== Schizosaccharomyces pombe dbp8, ATP-dependent RNA helicase dbp8 [Q9HGM5] ==

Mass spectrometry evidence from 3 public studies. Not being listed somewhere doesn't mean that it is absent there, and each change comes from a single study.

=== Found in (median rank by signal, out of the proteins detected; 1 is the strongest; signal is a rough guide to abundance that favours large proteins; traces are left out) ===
- cultured cells; rank 1200 of 3000 (2 studies, 1100 to 1300)

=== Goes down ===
- phosphate-free medium for 8 h vs before starvation [Schizosaccharomyces pombe whole-cell lysates]: 1.4×
- phosphate-free medium for 12 h vs before starvation [Schizosaccharomyces pombe whole-cell lysates]: 1.4×
- phosphate-free medium for 24 h vs before starvation [Schizosaccharomyces pombe whole-cell lysates]: 1.5×